## Plin3 (Perilipin), Mesocricetus auratus

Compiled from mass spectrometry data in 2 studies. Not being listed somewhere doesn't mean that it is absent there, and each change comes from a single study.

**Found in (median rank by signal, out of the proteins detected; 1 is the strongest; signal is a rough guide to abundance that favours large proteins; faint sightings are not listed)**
BHK-21 cells  #2300 of 7000 (1 study)
inferior colliculus  #3400 of 5000 (1 study)

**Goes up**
4 °C cold exposure vs 37 °C — hamster BHK-21 fibroblast cells — 1.4x (n=4)